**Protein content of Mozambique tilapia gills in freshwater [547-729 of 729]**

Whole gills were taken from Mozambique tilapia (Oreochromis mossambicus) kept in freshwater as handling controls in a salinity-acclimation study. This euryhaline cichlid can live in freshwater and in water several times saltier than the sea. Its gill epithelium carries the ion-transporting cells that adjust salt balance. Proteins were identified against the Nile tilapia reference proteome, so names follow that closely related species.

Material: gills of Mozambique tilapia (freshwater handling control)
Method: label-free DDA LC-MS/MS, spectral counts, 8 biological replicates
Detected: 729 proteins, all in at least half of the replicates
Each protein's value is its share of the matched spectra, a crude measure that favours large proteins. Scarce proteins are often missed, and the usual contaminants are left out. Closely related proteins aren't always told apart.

id	protein_name	share (%)	seen_in
NP_001269819.1	T-complex protein 1 subunit eta	0.023	7/8
XP_003453231.1	myosin light chain 3, skeletal muscle isoform	0.023	5/8
XP_003442776.1		0.023	6/8
XP_005478729.1	cytoplasmic FMR1-interacting protein 1	0.023	6/8
XP_003449697.2	complement component C9	0.022	4/8
XP_003440440.1	L-lactate dehydrogenase A chain	0.022	6/8
XP_003447499.1	integrin beta-1	0.022	6/8
XP_005469602.2	glutathione peroxidase 1	0.022	6/8
XP_003450710.1	sodium/potassium-transporting ATPase subunit alpha-3 isoform X1	0.022	8/8
XP_019210644.1	uncharacterized protein LOC102077819	0.022	8/8
XP_003445346.1	myosin light chain 1, skeletal muscle isoform	0.022	4/8
XP_003442257.1	eukaryotic translation initiation factor 3 subunit G	0.022	5/8
XP_003444152.1	type-4 ice-structuring protein	0.022	7/8
XP_005456204.1	core histone macro-H2A.1 isoform X2	0.022	8/8
XP_013127241.1	laminin subunit alpha-5 isoform X1	0.021	7/8
XP_013122637.1	basigin isoform X1	0.021	7/8
XP_003445944.1	ES1 protein homolog, mitochondrial	0.021	4/8
XP_003444396.1	annexin A3 isoform X2	0.021	4/8
XP_013124861.2		0.021	6/8
XP_003459173.1	heterogeneous nuclear ribonucleoprotein U-like protein 1	0.021	5/8
XP_003458656.1		0.021	5/8
XP_003451073.1	heparin cofactor 2	0.021	5/8
XP_019203422.1	myosin-7	0.021	5/8
XP_013125420.1	calpastatin isoform X3	0.021	5/8
XP_005448918.1	glycine--tRNA ligase	0.02	5/8
XP_003448026.1	rho GDP-dissociation inhibitor 1	0.02	5/8
XP_005458828.1	L-rhamnose-binding lectin SML	0.02	5/8
XP_003448663.1	hexokinase-2 isoform X2	0.02	5/8
XP_005461162.2	echinoderm microtubule-associated protein-like 2 isoform X1	0.02	4/8
XP_019215511.1	programmed cell death protein 4 isoform X1	0.02	5/8
XP_005451974.1	tubulin alpha chain-like	0.02	8/8
XP_003451232.1	EH domain-containing protein 4	0.02	8/8
XP_003437607.1	cytochrome c oxidase subunit 5A, mitochondrial	0.019	6/8
XP_003447345.2	heterogeneous nuclear ribonucleoprotein A3	0.019	7/8
XP_013126009.1	N-acetylgalactosamine kinase	0.019	8/8
XP_005471356.1	ATP-citrate synthase isoform X4	0.019	8/8
XP_005455317.1		0.019	4/8
XP_019217341.1	mannose-binding protein C	0.019	5/8
XP_003448201.1		0.019	4/8
XP_005462003.1	carcinoembryonic antigen-related cell adhesion molecule 5	0.018	5/8
XP_019201466.1	A-kinase anchor protein 12 isoform X1	0.018	5/8
XP_019212907.2	NACHT, LRR and PYD domains-containing protein 3-like	0.018	5/8
XP_019211132.1	mucin-2-like	0.018	4/8
XP_003447829.1	vacuolar protein sorting-associated protein 29 isoform X2	0.018	6/8
XP_005462493.1	alpha-2-macroglobulin	0.018	5/8
XP_003449487.1		0.018	6/8
XP_003438125.1	phosphotriesterase-related protein	0.018	4/8
XP_003453032.1	myristoylated alanine-rich C-kinase substrate	0.018	6/8
XP_019202628.1	calcium-binding mitochondrial carrier protein SCaMC-1 isoform X1	0.018	4/8
XP_005478354.1		0.018	6/8
XP_019213374.1	myosin heavy chain, fast skeletal muscle	0.018	5/8
XP_013126763.1	glutathione reductase, mitochondrial isoform X1	0.018	5/8
XP_019208618.1	collagen alpha-6(IV) chain isoform X1	0.018	5/8
XP_019211585.1	uncharacterized protein LOC109194565 isoform X2	0.018	5/8
XP_005459189.1	complement factor I isoform X1	0.018	6/8
XP_003451999.1	inorganic pyrophosphatase	0.018	4/8
XP_019203607.1		0.018	6/8
XP_003456935.1	NADH dehydrogenase [ubiquinone] iron-sulfur protein 3, mitochondrial	0.017	4/8
XP_003450392.1	ubiquitin thioesterase OTUB1	0.017	6/8
XP_003447502.1	eukaryotic translation initiation factor 3 subunit F	0.017	4/8
XP_003451041.1	endoplasmic reticulum resident protein 44	0.017	5/8
XP_019215520.1		0.017	5/8
XP_003453015.1	ubiquitin-conjugating enzyme E2 L3	0.017	6/8
XP_003448493.1	medium-chain specific acyl-CoA dehydrogenase, mitochondrial	0.017	8/8
XP_003443815.1	probable histone deacetylase 1-B	0.017	5/8
XP_003457017.2	laminin subunit beta-2 isoform X1	0.017	7/8
XP_003458357.1	26S proteasome non-ATPase regulatory subunit 12	0.017	7/8
XP_003442988.1		0.017	7/8
XP_005455556.1	flotillin-1	0.016	4/8
XP_003444571.1	glutathione S-transferase theta-1	0.016	6/8
XP_005472679.1	pyruvate kinase PKM isoform X2	0.016	5/8
XP_003442595.1	26S proteasome non-ATPase regulatory subunit 3	0.016	6/8
XP_003441865.1	voltage-dependent anion-selective channel protein 2	0.016	6/8
XP_003452224.1	UDP-glucose 6-dehydrogenase	0.016	5/8
XP_005456736.1		0.016	4/8
XP_019209963.1	glutamine synthetase	0.016	6/8
XP_019205605.1	NSFL1 cofactor p47 isoform X1	0.016	6/8
XP_005474904.1	heterogeneous nuclear ribonucleoprotein L isoform X2	0.016	6/8
XP_003457491.1	serine/threonine-protein kinase OSR1	0.016	6/8
XP_005478409.1		0.016	6/8
XP_003451687.2	AP-1 complex subunit beta-1 isoform X5	0.016	7/8
XP_003441099.1	eukaryotic translation initiation factor 3 subunit L	0.016	6/8
XP_003447577.2	thioredoxin isoform X1	0.015	6/8
XP_003442718.1	ras-related protein rab7	0.015	7/8
XP_003442189.1	synaptic vesicle membrane protein VAT-1 homolog	0.015	4/8
XP_003454286.1	60S ribosomal protein L10	0.015	4/8
XP_005457249.1	heterogeneous nuclear ribonucleoprotein R isoform X2	0.015	4/8
XP_005478077.1	cysteine and glycine-rich protein 2	0.015	6/8
XP_003449559.2	FUN14 domain-containing protein 1 isoform X1	0.015	5/8
XP_019222233.1	myoferlin	0.015	5/8
XP_003451381.1	lipoamide acyltransferase component of branched-chain alpha-keto acid dehydrogenase complex, mitochondrial	0.015	5/8
XP_005450312.1		0.015	5/8
XP_003443548.1	V-type proton ATPase catalytic subunit A	0.015	5/8
XP_025758348.1	polyserase-2	0.015	5/8
XP_025765283.1	sarcoplasmic/endoplasmic reticulum calcium ATPase 2	0.015	4/8
XP_019206329.1	chloride intracellular channel protein 1	0.014	4/8
XP_003441550.1	cathepsin Z	0.014	5/8
XP_019219504.1	apoptosis-inducing factor 1, mitochondrial isoform X2	0.014	6/8
XP_003440107.1	asparagine--tRNA ligase, cytoplasmic	0.014	6/8
XP_003455014.1	adenylate kinase isoenzyme 1 isoform X2	0.014	4/8
XP_003450008.1	structural maintenance of chromosomes protein 3	0.014	5/8
XP_013127438.1	heat shock protein HSP 90-beta	0.014	5/8
XP_003459300.1	mamu class II histocompatibility antigen, DR alpha chain	0.014	5/8
XP_003458682.1	elongation factor 1-beta	0.014	5/8
XP_025757002.1		0.014	6/8
XP_005449792.1	methylmalonate-semialdehyde dehydrogenase [acylating], mitochondrial	0.014	5/8
XP_003437814.2	40S ribosomal protein S15	0.014	4/8
XP_003454565.1	proteasome subunit beta type-1	0.014	6/8
XP_003443820.1	NADH dehydrogenase [ubiquinone] iron-sulfur protein 6, mitochondrial	0.014	5/8
XP_003441860.1	peptidyl-prolyl cis-trans isomerase A	0.014	6/8
XP_003447755.1		0.013	6/8
XP_003456769.1	biliverdin reductase A	0.013	4/8
XP_013130447.1	thyroglobulin	0.013	6/8
XP_003440913.2	ATP synthase-coupling factor 6, mitochondrial	0.013	6/8
XP_003456194.1	apoptosis-inducing factor 1, mitochondrial isoform X1	0.013	6/8
XP_003456290.1	eukaryotic translation initiation factor 2 subunit 3	0.013	4/8
XP_025763116.1	extended synaptotagmin-1	0.013	5/8
XP_003444845.1	spermidine synthase	0.013	5/8
XP_003442927.1	propionyl-CoA carboxylase beta chain, mitochondrial	0.013	4/8
XP_003449958.1	T-complex protein 1 subunit alpha	0.013	6/8
XP_003446295.1	ras-related protein Rab-10	0.013	6/8
XP_003441497.1	guanine nucleotide-binding protein G(i) subunit alpha-2	0.013	6/8
XP_019215476.1		0.013	5/8
XP_003448709.1	26S proteasome non-ATPase regulatory subunit 11B	0.013	5/8
XP_003454001.1	arginine--tRNA ligase, cytoplasmic isoform X1	0.013	6/8
XP_019213969.1	ubiquitin carboxyl-terminal hydrolase 7 isoform X3	0.013	6/8
XP_019223074.1	TRPM8 channel-associated factor homolog	0.013	6/8
XP_003453021.1	voltage-dependent anion-selective channel protein 2 isoform X2	0.013	4/8
XP_003456907.1	transgelin	0.012	5/8
XP_003448501.1		0.012	5/8
XP_003441455.3	paxillin isoform X4	0.012	4/8
XP_003449988.1	superoxide dismutase	0.012	5/8
XP_025762408.1	myosin heavy chain, fast skeletal muscle	0.012	4/8
XP_019204272.1	tripeptidyl-peptidase 1 isoform X2	0.012	5/8
XP_003444395.1		0.012	4/8
XP_013127363.1	UDP-glucose 4-epimerase isoform X1	0.012	5/8
XP_005469277.2	branched-chain-amino-acid aminotransferase, cytosolic	0.012	5/8
XP_003447114.1	cytochrome b-c1 complex subunit Rieske, mitochondrial	0.012	4/8
XP_003453397.1	Golgi reassembly-stacking protein 2	0.012	4/8
XP_003452538.1	uncharacterized protein LOC100709534	0.011	5/8
XP_003443735.1	succinate dehydrogenase [ubiquinone] flavoprotein subunit, mitochondrial	0.011	4/8
XP_003453690.1	uncharacterized protein LOC100693816	0.011	4/8
NP_001266627.1	ubiquitin carboxyl-terminal hydrolase isozyme L1	0.011	4/8
XP_025763961.1		0.011	5/8
XP_003441161.1	adenosine kinase isoform X1	0.011	5/8
XP_003441111.1	PDZ and LIM domain protein 1	0.011	4/8
XP_003440060.1	coatomer subunit epsilon	0.011	4/8
XP_003440173.1		0.01	4/8
XP_003452463.2	pyruvate carboxylase, mitochondrial isoform X1	0.01	4/8
XP_003440748.1	SH3 domain-binding glutamic acid-rich-like protein 3	0.01	5/8
XP_003449062.1	NADH dehydrogenase [ubiquinone] 1 alpha subcomplex subunit 7	0.01	5/8
XP_003448258.1	F-actin-capping protein subunit alpha-1	0.01	5/8
XP_019209407.1	sterile alpha motif domain-containing protein 3 isoform X1	0.01	4/8
XP_003445732.1	U5 small nuclear ribonucleoprotein 200 kDa helicase	0.0099	4/8
NP_001266637.1	T-complex protein 1 subunit beta	0.0099	4/8
XP_003440108.1	thioredoxin-like protein 1	0.0097	5/8
XP_003440678.1	protein LEG1 homolog	0.0097	4/8
XP_003444862.1	ATP synthase F(0) complex subunit B1, mitochondrial	0.0086	4/8
XP_003444044.1	lamina-associated polypeptide 2	0.0084	4/8
XP_003446847.1	junctional adhesion molecule A isoform X2	0.0082	4/8
XP_019201461.1	non-histone chromosomal protein HMG-14A isoform X2	0.0082	4/8
XP_003446990.1	leucine--tRNA ligase, cytoplasmic	0.0082	4/8
XP_019215137.1	catenin delta-1 isoform X8	0.0082	4/8
XP_019213395.1	dynamin-2 isoform X7	0.0081	4/8
XP_003437619.1	lactoylglutathione lyase	0.0081	4/8
XP_019212731.1	alpha-2-macroglobulin isoform X1	0.0081	4/8
XP_005461636.1	NAD(P) transhydrogenase, mitochondrial	0.0079	4/8
XP_005463336.1	beta-2-glycoprotein 1	0.0079	4/8
XP_005454611.1	collagen alpha-1(V) chain isoform X1	0.0078	4/8
XP_005461659.1		0.0078	4/8
XP_019215774.2	hexokinase-1	0.0077	4/8
XP_003450753.1	aldose reductase	0.0077	4/8
XP_003455347.1	methylcrotonoyl-CoA carboxylase beta chain, mitochondrial	0.0076	4/8
XP_003451160.1	persulfide dioxygenase ETHE1, mitochondrial isoform X1	0.0076	4/8
XP_003453718.1	protein-arginine deiminase type-2	0.0075	4/8
XP_003459002.1	syntaxin-binding protein 3	0.0074	4/8
XP_025763593.1	myosin-10 isoform X3	0.0074	4/8
XP_019215250.1	protein kinase C alpha type isoform X1	0.0074	4/8
XP_003459604.1	prothymosin alpha-B	0.0074	4/8
XP_003443919.1	cytochrome c oxidase subunit 5A, mitochondrial	0.0074	4/8
XP_003446341.1		0.0072	4/8
XP_019220357.1	myosin-10 isoform X4	0.0072	4/8
XP_013129042.1	glutathione S-transferase A	0.0072	4/8